## Nuclear envelope protein ndc1 (cut11) in Schizosaccharomyces pombe

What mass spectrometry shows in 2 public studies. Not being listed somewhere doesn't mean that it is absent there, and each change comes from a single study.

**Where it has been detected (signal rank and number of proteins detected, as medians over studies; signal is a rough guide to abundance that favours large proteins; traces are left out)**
cultured cells | rank 1800 of 3600 (1 study)

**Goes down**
thiamine (4 h, slp1 repression) vs 0 h [fission yeast p41-nmt1:slp1 cells grown in EMM]: 1.5x (n=4)
thiamine (6 h, slp1 repression) vs 0 h [fission yeast p41-nmt1:slp1 cells grown in EMM]: 1.8x (n=4)